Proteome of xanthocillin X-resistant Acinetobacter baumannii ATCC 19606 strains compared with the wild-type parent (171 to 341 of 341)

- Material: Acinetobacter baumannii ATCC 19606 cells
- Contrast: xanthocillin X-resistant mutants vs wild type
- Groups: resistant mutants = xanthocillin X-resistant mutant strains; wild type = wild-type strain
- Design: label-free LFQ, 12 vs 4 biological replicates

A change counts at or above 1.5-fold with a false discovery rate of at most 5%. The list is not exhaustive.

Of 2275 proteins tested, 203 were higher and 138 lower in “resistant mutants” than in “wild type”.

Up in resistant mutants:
- HMPREF0010_02193 – Putative chaperone protein HscC [D0CBR3] [2.4×, 12/12 agree]
- HMPREF0010_01193 – DUF6160 domain-containing protein [D0C980] [2.3×, 2/2 agree]
- HMPREF0010_01123 – Type VI secretion system effector, Hcp1 family [D0C8P3] [2.3×, 12/12 agree]
- HMPREF0010_00760 – Semialdehyde dehydrogenase, NAD binding domain protein [D0C7N0] [2.3×, 12/12 agree]
- csaA – CsaA protein [D0CAT7] [2.2×, 12/12 agree]
- HMPREF0010_00222 – Toxin-antitoxin system, toxin component, GNAT family [D0C642] [2.2×, 12/12 agree]
- HMPREF0010_02428 – AAA_15 domain-containing protein [D0CCE8] [2.2×, 12/12 agree]
- clpV – Type VI secretion ATPase, ClpV1 family [D0C8N4] [2.2×, 12/12 agree]
- HMPREF0010_01155 – Uncharacterized protein [D0C8S5] [2.1×, 12/12 agree]
- HMPREF0010_00912 – Putative proton/sodium-glutamate symport protein GltT [D0C832] [2.1×, 12/12 agree]
- HMPREF0010_03278 – Glycosyltransferase, group 1 family protein [D0CEU8] [2.1×, 12/12 agree]
- HMPREF0010_00250 – PapD_N domain-containing protein [D0C670] [2.1×, 10/10 agree]
- HMPREF0010_02039 – Type 1 secretion C-terminal target domain (VC_A0849 subclass) [D0CBA9] [2.1×, 9/9 agree]
- HMPREF0010_01122 – Type VI secretion system lysozyme-related protein [D0C8P2] [2.1×, 12/12 agree]
- HMPREF0010_01241 – Uncharacterized protein [D0C9C8] [2×, 12/12 agree]
- rpmE – 50S ribosomal protein L31 [D0CBZ8] [2×, 11/12 agree]
- HMPREF0010_03280 – Uncharacterized protein [D0CEV0] [2×, 12/12 agree]
- HMPREF0010_00375 – Universal stress protein [D0C6J5] [2×, 12/12 agree]
- HMPREF0010_02329 – Amino acid/peptide transporter [D0CC49] [2×, 11/12 agree]
- HMPREF0010_01113 – Type VI secretion-associated protein, ImpA family [D0C8N3] [2×, 12/12 agree]
- HMPREF0010_00604 – Catalase domain-containing protein [D0C774] [1.9×, 12/12 agree]
- omp38 – Outer membrane protein Omp38 [Q6RYW5] [1.9×, 12/12 agree]
- queH – Epoxyqueuosine reductase QueH [D0C8M2] [1.9×, 12/12 agree]
- HMPREF0010_00466 – Amidase [D0C6T6] [1.9×, 12/12 agree]
- HMPREF0010_01452 – DUF3304 domain-containing protein [D0C9Y9] [1.9×, 12/12 agree]
- uppP – Undecaprenyl-diphosphatase [D0CDM2] [1.9×, 11/11 agree]
- HMPREF0010_03219 – Polyketide cyclase/dehydrase [D0CEN9] [1.9×, 12/12 agree]
- HMPREF0010_00603 – Phage capsid protein [D0C773] [1.9×, 12/12 agree]
- HMPREF0010_01119 – Uncharacterized protein [D0C8N9] [1.9×, 12/12 agree]
- HMPREF0010_00396 – Uncharacterized protein [D0C6L6] [1.9×, 12/12 agree]
- HMPREF0010_01545 – Uncharacterized protein [D0C8Y7] [1.9×, 12/12 agree]
- gdhA – Glutamate dehydrogenase [D0C906] [1.9×, 12/12 agree]
- HMPREF0010_01112 – Type VI secretion protein, VC_A0114 family [D0C8N2] [1.9×, 12/12 agree]
- cspE – Cold shock-like protein CspE [D0CFU0] [1.9×, 12/12 agree]
- HMPREF0010_02580 – Uncharacterized protein [D0CCV0] [1.9×, 10/10 agree]
- catA – Catechol 1,2-dioxygenase [D0C6V4] [1.9×, 12/12 agree]
- icmF – Type VI secretion protein IcmF [D0C8N8] [1.9×, 12/12 agree]
- csrA – Translational regulator CsrA [D0CE95] [1.9×, 12/12 agree]
- gdhB – Quinoprotein glucose dehydrogenase B [D0C6J4] [1.8×, 12/12 agree]
- HMPREF0010_01064 – AB hydrolase-1 domain-containing protein [D0C8I4] [1.8×, 12/12 agree]
- HMPREF0010_00968 – Oxidoreductase, short chain dehydrogenase/reductase family protein [D0C888] [1.8×, 12/12 agree]
- HMPREF0010_03536 – Transporter, betaine/carnitine/choline family [D0CF70] [1.8×, 12/12 agree]
- HMPREF0010_02081 – Uncharacterized protein [D0CBF1] [1.8×, 12/12 agree]
- HMPREF0010_00844 – Penicillin-binding protein, transpeptidase domain protein [D0C7W4] [1.8×, 12/12 agree]
- HMPREF0010_01120 – Type VI secretion protein, VC_A0111 family [D0C8P0] [1.8×, 12/12 agree]
- sodC – Superoxide dismutase [D0CCT4] [1.8×, 12/12 agree]
- HMPREF0010_01240 – Uncharacterized protein [D0C9C7] [1.8×, 12/12 agree]
- HMPREF0010_00579 – Uncharacterized protein [D0C749] [1.8×, 11/12 agree]
- HMPREF0010_00692 – Uncharacterized protein [D0C7G2] [1.8×, 12/12 agree]
- HMPREF0010_00837 – YceI-like domain protein [D0C7V7] [1.8×, 12/12 agree]
- HMPREF0010_00365 – Uncharacterized protein [D0C6I5] [1.8×, 12/12 agree]
- amsE – Amylovoran biosynthesis glycosyltransferase AmsE [D0CEU7] [1.8×, 12/12 agree]
- HMPREF0010_01282 – Uncharacterized protein [D0C9G9] [1.8×, 12/12 agree]
- HMPREF0010_00305 – Iron-containing redox enzyme family protein [D0C6C5] [1.8×, 12/12 agree]
- HMPREF0010_00335 – Uncharacterized protein [D0C6F5] [1.8×, 12/12 agree]
- HMPREF0010_00645 – Putative TIGR00366 family protein [D0C7B5] [1.8×, 6/6 agree]
- HMPREF0010_00788 – Uncharacterized protein [D0C7Q8] [1.8×, 12/12 agree]
- HMPREF0010_01103 – Acetyltransferase, GNAT family [D0C8M3] [1.7×, 12/12 agree]
- HMPREF0010_01127 – Uncharacterized protein [D0C8P7] [1.7×, 12/12 agree]
- rplM – 50S ribosomal protein L13 [D0CG35] [1.7×, 12/12 agree]
- mro – Aldose 1-epimerase [D0CA36] [1.7×, 12/12 agree]
- vasA – Type VI secretion protein, VC_A0110 family [D0C8P1] [1.7×, 12/12 agree]
- HMPREF0010_02773 – Porin [D0CDE3] [1.7×, 12/12 agree]
- HMPREF0010_02036 – Transglycosylase SLT domain protein [D0CBA6] [1.7×, 11/12 agree]
- prs – Ribose-phosphate pyrophosphokinase [D0C9L8] [1.7×, 12/12 agree]
- rluA – Pseudouridine synthase A [D0CBW1] [1.7×, 12/12 agree]
- mtnN – MTA/SAH nucleosidase [D0C9H1] [1.7×, 12/12 agree]
- HMPREF0010_01116 – OmpA family protein [D0C8N6] [1.7×, 12/12 agree]
- HMPREF0010_03408 – Glucose/Sorbosone dehydrogenase [D0CFB7] [1.7×, 12/12 agree]
- HMPREF0010_02803 – Uncharacterized protein [D0CDH3] [1.7×, 12/12 agree]
- HMPREF0010_00696 – YARHG domain-containing protein [D0C7G6] [1.7×, 11/12 agree]
- HMPREF0010_03251 – Rhs element Vgr protein [D0CES1] [1.7×, 12/12 agree]
- HMPREF0010_00500 – DJ-1/PfpI family protein [D0C6X0] [1.7×, 12/12 agree]
- HMPREF0010_02024 – Transporter associated domain protein [D0CB94] [1.6×, 12/12 agree]
- fumC – Fumarate hydratase class II [D0C6F4] [1.6×, 12/12 agree]
- HMPREF0010_00267 – Uncharacterized protein [D0C687] [1.6×, 12/12 agree]
- HMPREF0010_02957 – Phospholipid-binding domain protein [D0CDX7] [1.6×, 12/12 agree]
- HMPREF0010_00861 – Uncharacterized protein [D0C7Y1] [1.6×, 11/12 agree]
- HMPREF0010_02974 – Site-specific recombinase, phage integrase family [D0CDZ4] [1.6×, 11/11 agree]
- ohrB – Organic hydroperoxide resistance protein OhrB [D0CA56] [1.6×, 12/12 agree]
- HMPREF0010_00913 – L-asparaginase, type II [D0C833] [1.6×, 12/12 agree]
- HMPREF0010_02318 – Beta-lactamase [D0CC38] [1.6×, 12/12 agree]
- HMPREF0010_03250 – Uncharacterized protein [D0CES0] [1.6×, 12/12 agree]
- kptA – Probable RNA 2-phosphotransferase [D0C753] [1.6×, 12/12 agree]
- HMPREF0010_01875 – DnaJ domain protein [D0CAU5] [1.6×, 12/12 agree]
- HMPREF0010_02290 – Pirin family protein [D0CC10] [1.6×, 12/12 agree]
- putP – Sodium/proline symporter [D0C7U9] [1.6×, 12/12 agree]
- HMPREF0010_00965 – Glutathione S-transferase, N-terminal domain protein [D0C885] [1.6×, 12/12 agree]
- HMPREF0010_01110 – Uncharacterized protein [D0C8N0] [1.6×, 12/12 agree]
- HMPREF0010_02525 – LemA family protein [D0CCP5] [1.6×, 12/12 agree]
- HMPREF0010_01932 – Serine hydrolase family protein [D0CB02] [1.6×, 12/12 agree]
- HMPREF0010_02800 – Putative toxin-antitoxin system, toxin component [D0CDH0] [1.6×, 11/12 agree]
- HMPREF0010_03402 – Peptidase, M23 family [D0CFB1] [1.6×, 12/12 agree]
- npdA – NAD-dependent deacetylase [D0C7U8] [1.6×, 11/12 agree]
- HMPREF0010_01398 – TIGR01777 family protein [D0C9T5] [1.6×, 12/12 agree]
- HMPREF0010_01939 – Lysozyme inhibitor LprI-like N-terminal domain-containing protein [D0CB09] [1.6×, 12/12 agree]
- HMPREF0010_01111 – Type IV / VI secretion system protein, DotU family [D0C8N1] [1.6×, 12/12 agree]
- HMPREF0010_00745 – Uncharacterized protein [D0C7L5] [1.6×, 12/12 agree]
- HMPREF0010_02570 – Methyltransferase domain protein [D0CCU0] [1.6×, 12/12 agree]
- HMPREF0010_00333 – Putative UDP-glucose 4-epimerase [D0C6F3] [1.6×, 12/12 agree]
- HMPREF0010_03308 – Uncharacterized protein [D0CEX8] [1.5×, 12/12 agree]
- acnA – Aconitate hydratase [D0CAB6] [1.5×, 12/12 agree]
- HMPREF0010_02200 – Outer membrane lipoprotein Blc [D0CBS0] [1.5×, 12/12 agree]
- HMPREF0010_03516 – Uncharacterized protein [D0CF50] [1.5×, 12/12 agree]
- HMPREF0010_01157 – HAD hydrolase, family IA, variant 1 [D0C8S7] [1.5×, 6/7 agree]
- HMPREF0010_02249 – Uncharacterized protein [D0CBW9] [1.5×, 11/12 agree]
- HMPREF0010_02744 – META domain-containing protein [D0CDB4] [1.5×, 12/12 agree]
- HMPREF0010_00069 – Uncharacterized protein [D0C5N9] [1.5×, 12/12 agree]
- gltI – Glutamate-aspartate periplasmic-binding protein [D0C807] [1.5×, 12/12 agree]
- HMPREF0010_00399 – Nitroreductase family protein [D0C6L9] [1.5×, 12/12 agree]
- acrA – Acriflavine resistance protein A [D0CDQ2] [1.5×, 12/12 agree]
- HMPREF0010_01565 – META domain protein [D0C907] [1.5×, 12/12 agree]
- astA – Arginine N-succinyltransferase [D0CCU5] [1.5×, 12/12 agree]
- ompR – Transcriptional regulatory protein OmpR [D0CCK5] [1.5×, 12/12 agree]
- ihfA – Integration host factor subunit alpha [D0CA70] [1.5×, 12/12 agree]
- HMPREF0010_00230 – Putative oxygen-insensitive NAD(P)H nitroreductase [D0C650] [1.5×, 12/12 agree]
- HMPREF0010_00144 – L-sorbosone dehydrogenase [D0C5W4] [1.5×, 12/12 agree]

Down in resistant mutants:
- HMPREF0010_02222 – Serine-type D-Ala-D-Ala carboxypeptidase [D0CBU2] [1.7×, 12/12 agree]
- dctA – C4-dicarboxylate transport protein [D0C5M1] [1.7×, 12/12 agree]
- ssuD – Alkanesulfonate monooxygenase [D0CF30] [1.7×, 5/5 agree]
- glpK – Glycerol kinase [D0CBD2] [1.7×, 12/12 agree]
- HMPREF0010_01748 – DUF2059 domain-containing protein [D0CAG8] [1.7×, 12/12 agree]
- HMPREF0010_01264 – NADH dehydrogenase subunit M [D0C9F1] [1.7×, 10/11 agree]
- HMPREF0010_01270 – Uncharacterized protein [D0C9F7] [1.7×, 12/12 agree]
- HMPREF0010_02225 – Pseudouridine synthase [D0CBU5] [1.7×, 12/12 agree]
- ppc – Phosphoenolpyruvate carboxylase [D0CF93] [1.7×, 12/12 agree]
- HMPREF0010_01894 – NADH-ubiquinone/plastoquinone (Complex I) family protein [D0CAW4] [1.7×, 12/12 agree]
- scpB – Segregation and condensation protein B [D0C9K0] [1.6×, 12/12 agree]
- HMPREF0010_00834 – Uncharacterized protein [D0C7V4] [1.6×, 12/12 agree]
- folK – 2-amino-4-hydroxy-6-hydroxymethyldihydropteridine diphosphokinase [D0CA90] [1.6×, 12/12 agree]
- HMPREF0010_02711 – LemA family protein [D0CD81] [1.6×, 12/12 agree]
- miaE – tRNA-(MS[2]IO[6]A)-hydroxylase [D0CBQ8] [1.6×, 12/12 agree]
- HMPREF0010_02254 – Putative alpha-keto-acid decarboxylase [D0CBX4] [1.6×, 12/12 agree]
- pirA – Probable TonB-dependent siderophore receptor PirA [D0C8V9] [1.6×, 12/12 agree]
- HMPREF0010_01814 – Asparaginase domain-containing protein [D0CAN4] [1.6×, 12/12 agree]
- HMPREF0010_00244 – Putative 5-carboxymethyl-2-hydroxymuconate delta isomerase [D0C664] [1.6×, 12/12 agree]
- fis – DNA-binding protein Fis [D0C5X6] [1.6×, 11/12 agree]
- crp – Catabolite protein activator [D0CEG7] [1.6×, 12/12 agree]
- lldP – L-lactate permease [D0CEU0] [1.6×, 12/12 agree]
- ggt – Gamma-glutamyltransferase [D0C9U1] [1.6×, 12/12 agree]
- mnmC – tRNA 5-methylaminomethyl-2-thiouridine biosynthesis bifunctional protein MnmC [D0CD69] [1.6×, 12/12 agree]
- HMPREF0010_01852 – HopJ type III effector protein [D0CAS2] [1.6×, 12/12 agree]
- purF – Amidophosphoribosyltransferase [D0C5P7] [1.6×, 12/12 agree]
- dusB – tRNA-dihydrouridine synthase B [D0CBS9] [1.6×, 12/12 agree]
- fur – Ferric uptake regulation protein [D0C9S6] [1.6×, 12/12 agree]
- grpE – Protein GrpE [D0CFX8] [1.6×, 12/12 agree]
- HMPREF0010_02656 – TPR repeat region [D0CD26] [1.6×, 11/12 agree]
- nuoH – NADH-quinone oxidoreductase subunit H [D0C9E6] [1.6×, 12/12 agree]
- HMPREF0010_02611 – Mutator mutT protein [D0CCY1] [1.6×, 12/12 agree]
- HMPREF0010_00358 – TolA_bind_tri domain-containing protein [D0C6H8] [1.6×, 12/12 agree]
- purE – N5-carboxyaminoimidazole ribonucleotide mutase [D0CFY5] [1.6×, 12/12 agree]
- HMPREF0010_02700 – SH3 domain protein [D0CD70] [1.6×, 11/12 agree]
- coaX – Type III pantothenate kinase [D0C9I3] [1.6×, 12/12 agree]
- raiA – Ribosomal subunit interface protein [D0C973] [1.6×, 12/12 agree]
- lysP – Lysine-specific permease [D0CCM1] [1.6×, 10/12 agree]
- smc – Chromosome partition protein Smc [D0C9I7] [1.6×, 12/12 agree]
- ligA – DNA ligase [D0C9I9] [1.6×, 12/12 agree]
- purB – Adenylosuccinate lyase [D0CBY3] [1.6×, 12/12 agree]
- queA – S-adenosylmethionine:tRNA ribosyltransferase-isomerase [D0CD84] [1.6×, 12/12 agree]
- HMPREF0010_00105 – DUF815 domain-containing protein [D0C5S5] [1.5×, 12/12 agree]
- HMPREF0010_02279 – Cyclic diguanylate phosphodiesterase (EAL) domain protein [D0CBZ9] [1.5×, 12/12 agree]
- lipA – Lipoyl synthase [D0CC68] [1.5×, 12/12 agree]
- HMPREF0010_03206 – Nucleotidyltransferase domain protein [D0CEM6] [1.5×, 6/6 agree]
- HMPREF0010_03478 – Uncharacterized protein [D0CFI7] [1.5×, 12/12 agree]
- gspD – General secretion pathway protein D [D0CB28] [1.5×, 12/12 agree]
- HMPREF0010_01978 – 3,5-cyclic adenosine monophosphate phosphodiesterase CpdA [D0CB48] [1.5×, 12/12 agree]
- trmJ – tRNA (cytidine/uridine-2-O-)-methyltransferase TrmJ [D0C835] [1.5×, 12/12 agree]
- ppa – Inorganic pyrophosphatase [D0CB86] [1.5×, 12/12 agree]
- gatC – Aspartyl/glutamyl-tRNA(Asn/Gln) amidotransferase subunit C [D0CDK7] [1.5×, 12/12 agree]
- folB – 7,8-dihydroneopterin aldolase [D0C618] [1.5×, 10/11 agree]
- HMPREF0010_01457 – Homocysteine S-methyltransferase [D0C9Z4] [1.5×, 12/12 agree]